Caenorhabditis elegans dhcr-24 – Delta(24)-sterol reductase homolog dhcr-24 [O17397]

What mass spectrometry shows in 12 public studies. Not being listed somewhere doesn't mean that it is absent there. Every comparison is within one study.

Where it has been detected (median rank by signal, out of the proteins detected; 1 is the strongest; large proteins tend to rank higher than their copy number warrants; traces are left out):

- intestine; rank 1100 of 2100 (1 study)
- whole animal; rank 2100 of 5500 (2 studies, 1900 to 2200)
- whole body; rank 2800 of 5100 (3 studies, 2600 to 2800)
- young adult; rank 3000 of 5200 (2 studies, 2200 to 3800)
- whole organism; rank 2800 of 4500 (2 studies, 2200 to 3400)

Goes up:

- insoluble fraction of lysate from non-synchronized hsp-17 deletion Caenorhabditis elegans heated at 37 °C; added Sip1 vs no added chaperone: 11x (n=4)

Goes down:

- whole L1 larvae of Caenorhabditis elegans (wild type N2); UV-B (60 mJ/cm2, 6 h) vs mock treatment: 3.1x (n=5)
- whole L1 larvae of Caenorhabditis elegans lin-52(n771) mutants; UV-B (60 mJ/cm2, 6 h) vs mock treatment: 2.9x (n=5)

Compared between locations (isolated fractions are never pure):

- Caenorhabditis elegans; gonad vs intestine, single-worm tissue: quantified only in intestine, 1 worm (n=6)
- Caenorhabditis elegans; gonad vs intestine: quantified only in intestine (n=3)